# tdh2 (Uncharacterized protein LOC556781) in Danio rerio

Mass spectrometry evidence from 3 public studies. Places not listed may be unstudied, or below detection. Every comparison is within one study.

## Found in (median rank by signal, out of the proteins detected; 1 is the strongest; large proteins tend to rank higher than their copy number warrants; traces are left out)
sperm  rank 3300 of 4700 (1 study)
larva  rank 3800 of 6000 (1 study)

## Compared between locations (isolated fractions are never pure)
lens nucleus vs lens cortex — lens of adult wild-type AB zebrafish — 2.3× higher (n=3)